# Bacillus subtilis yvcI Uncharacterized Nudix hydrolase YvcI

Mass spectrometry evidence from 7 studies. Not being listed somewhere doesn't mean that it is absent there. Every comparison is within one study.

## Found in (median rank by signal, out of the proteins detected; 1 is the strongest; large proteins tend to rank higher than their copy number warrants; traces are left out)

  spores and germinating cells	rank 560 of 1500 (1 study)
  pellicle biofilm	rank 1200 of 2500 (1 study)
  cultured cells	rank 1000 of 1800 (4 studies, 720 to 1500)
  spores	rank 1000 of 1800 (1 study)

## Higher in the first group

  3% ethanol (60 min) vs untreated — Bacillus subtilis PY79 wild-type cells — 1.5-fold (n=3)
  20 h vs 8 h of biofilm growth — pellicle biofilm of Bacillus subtilis NCIB 3610 — 1.5-fold (n=3)